# Mus musculus Tmem191, Transmembrane protein 191

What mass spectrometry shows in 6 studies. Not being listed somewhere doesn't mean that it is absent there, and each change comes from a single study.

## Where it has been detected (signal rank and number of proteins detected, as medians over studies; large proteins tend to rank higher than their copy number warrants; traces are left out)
testis  rank 3300 of 7200 (2 studies, 3100 to 3600)
round spermatids  rank 3400 of 6100 (2 studies, 2900 to 3900)

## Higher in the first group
sorted male germ cells from mouse testis; round spermatids vs late diplotene spermatocytes: 30× (n=3)
sorted male germ cells from mouse testis; zygotene vs leptotene spermatocytes: quantified only in Zygotene (n=3)

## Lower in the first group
testes of adult mice; Mov10l1 conditional knockout vs littermate control: quantified only in Control (n=5)
testis of six-week-old male C57 mice; NHWD870 (4 mg/kg, 3 weeks) vs untreated: 2.1× (n=3)